**Succinate--CoA ligase (CG6255), Drosophila melanogaster**

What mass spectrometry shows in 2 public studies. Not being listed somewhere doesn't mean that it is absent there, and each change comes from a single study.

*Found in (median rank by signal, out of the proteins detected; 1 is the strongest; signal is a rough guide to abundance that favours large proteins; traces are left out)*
female reproductive tract [#150 of 1700 (1 study)]

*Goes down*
salm knockdown vs wild type — indirect flight muscles of adult Drosophila melanogaster — 2.6-fold (n=2)

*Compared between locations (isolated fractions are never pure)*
jump muscle vs flight muscle — Drosophila melanogaster — 7.1-fold lower (n=2)